## Uncharacterized protein (CTHT_0000880), Chaetomium thermophilum

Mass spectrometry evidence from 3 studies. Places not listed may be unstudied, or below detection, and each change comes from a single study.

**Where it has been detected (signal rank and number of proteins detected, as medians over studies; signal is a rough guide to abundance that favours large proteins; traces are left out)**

mycelium | #360 of 3700 (1 study)
cultured cells | #1200 of 5000 (1 study)

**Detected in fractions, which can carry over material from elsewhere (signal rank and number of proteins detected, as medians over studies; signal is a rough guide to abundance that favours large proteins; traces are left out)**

cultured cells, high-molecular-weight SEC fractions | #380 of 3000 (1 study)